## Saccharin

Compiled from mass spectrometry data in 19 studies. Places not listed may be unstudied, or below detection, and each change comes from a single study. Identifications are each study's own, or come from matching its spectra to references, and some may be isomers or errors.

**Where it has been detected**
  blood plasma (Homo sapiens) — 6 studies
  feces (Homo sapiens) — 5 studies
  blood serum (Homo sapiens) — 3 studies
  feces (microbial community with Homo sapiens) — 3 studies
  urine (Homo sapiens) — 2 studies
  saliva (Homo sapiens) — 1 study
  clear cell renal cell carcinoma (Homo sapiens) — 1 study
  kidney (Homo sapiens) — 1 study
  stool culture (microbial community) — 1 study

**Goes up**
  age 24 months vs birth, in feces of infants and young children: 73x (n=40)